Title: Polar metabolites in human MCF7 breast cancer cells lacking the ASCT2 transporter (SLC1A5) in low serine

ASCT2, encoded by SLC1A5, exchanges small neutral amino acids such as glutamine, serine and alanine across the plasma membrane. Here it was knocked out by CRISPR-Cas9 in MCF7 breast cancer cells using two different guide RNAs. These knockout cells were compared with control cells carrying a guide against luciferase. Both were held for six hours in RPMI with reduced serine (50 µM) before polar metabolites were measured by GC-MS.

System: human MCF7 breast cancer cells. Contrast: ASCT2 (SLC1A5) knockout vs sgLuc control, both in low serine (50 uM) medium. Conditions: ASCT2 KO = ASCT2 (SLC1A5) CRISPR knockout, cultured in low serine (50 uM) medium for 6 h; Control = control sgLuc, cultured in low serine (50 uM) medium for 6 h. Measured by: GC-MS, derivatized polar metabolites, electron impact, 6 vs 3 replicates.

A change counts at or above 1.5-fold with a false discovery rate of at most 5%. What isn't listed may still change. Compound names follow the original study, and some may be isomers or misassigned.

Of 24 compounds tested, 1 was higher and 1 lower in “ASCT2 KO” than in “Control”.

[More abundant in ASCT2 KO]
- Alanine | 2.7x, 6/6 agree

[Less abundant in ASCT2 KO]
- Serine | 1.6x, 6/6 agree

Intracellular serine is lower without ASCT2, which fits the transporter's role in serine uptake when serine is scarce. Alanine is higher; since ASCT2 is an exchanger that also moves alanine, losing it may reduce alanine efflux. The knockout group pools two lines made with separate guides, and both show the shift.